== RCK N-terminal domain-containing protein (CHLRE_04g220200v5) in Chlamydomonas reinhardtii ==

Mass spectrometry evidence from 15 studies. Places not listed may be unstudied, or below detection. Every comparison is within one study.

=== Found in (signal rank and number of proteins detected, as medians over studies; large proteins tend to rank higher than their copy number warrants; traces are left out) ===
- cultured cells | rank 890 of 2600 (12 studies, middle half 690 to 1200)

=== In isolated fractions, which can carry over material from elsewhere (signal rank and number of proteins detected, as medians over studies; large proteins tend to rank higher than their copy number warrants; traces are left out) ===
- thylakoids, BN-PAGE gel region | rank 140 of 820 (1 study)
- cultured cells, thylakoid membranes | rank 290 of 1300 (1 study)

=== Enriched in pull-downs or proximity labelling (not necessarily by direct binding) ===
- VIPP1-TurboID pull-down vs mCherry-TurboID, ambient conditions [streptavidin pull-downs of biotinylated proteins from Chlamydomonas reinhardtii UVM4 cells]: 2x (n=3)
- VIPP2-TurboID pull-down vs mCherry-TurboID, ambient conditions, with added biotin [streptavidin pull-downs of biotinylated proteins from Chlamydomonas reinhardtii UVM4 cells]: 2.4x (n=3)
- VIPP1-TurboID pull-down vs mCherry-TurboID, both after 2 mM H2O2 for 4 h, with added biotin [streptavidin pull-downs of biotinylated proteins from Chlamydomonas reinhardtii UVM4 cells]: 2.7x (n=3)